== pvalb2, Parvalbumin-2 in Danio rerio [Q9I8V0] ==

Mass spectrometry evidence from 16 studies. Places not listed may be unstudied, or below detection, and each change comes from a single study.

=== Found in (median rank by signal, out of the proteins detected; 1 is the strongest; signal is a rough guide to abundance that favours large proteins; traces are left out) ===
- larval trunk  #7 of 5700 (1 study)
- larva  #11 of 1300 (3 studies, 6 to 42)
- telencephalon  #7 of 130 (1 study)
- brain  #29 of 800 (1 study)
- atrium  #170 of 5300 (1 study)
- testis  #86 of 1100 (1 study)
- eye  #260 of 2700 (1 study)
- embryo  #360 of 4100 (2 studies, 9 to 720)
- ventricle  #760 of 5000 (1 study)
- heart atrium  #420 of 830 (1 study)
- liver  #960 of 3000 (2 studies, 270 to 1600)
- heart  #680 of 1200 (1 study)
- sperm  #2400 of 4700 (1 study)

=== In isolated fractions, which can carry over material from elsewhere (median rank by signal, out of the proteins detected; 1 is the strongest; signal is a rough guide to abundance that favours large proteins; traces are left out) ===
- skeletal muscle, mitochondria  #15 of 1100 (1 study)